At5g23110 – Uncharacterized protein At5g23110 in Arabidopsis thaliana

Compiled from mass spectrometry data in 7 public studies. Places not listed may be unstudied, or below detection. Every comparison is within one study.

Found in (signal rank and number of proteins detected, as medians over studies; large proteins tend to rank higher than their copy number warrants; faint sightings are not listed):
  leaf | #1600 of 3100 (1 study)
  seedling | #3400 of 6000 (2 studies)
  root | #4600 of 7800 (2 studies, 4400 to 4700)

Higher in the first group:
  nitrogen starvation vs control with nitrogen, in atg8 nine-gene mutant [Arabidopsis thaliana plants]: 2x (n=4)

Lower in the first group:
  nitrogen starvation vs control with nitrogen, in atg5 knockout [Arabidopsis thaliana plants]: 1.7x (n=4)

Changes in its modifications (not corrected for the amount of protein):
  K835 ubiquitination (K-ε-GG) (AT5G23110): dexamethasone (10 µM, 6 h, VND7 induction) vs mock, in VND7-VP16-GR line [10-day-old Arabidopsis thaliana seedlings]: 2.5x lower (n=4)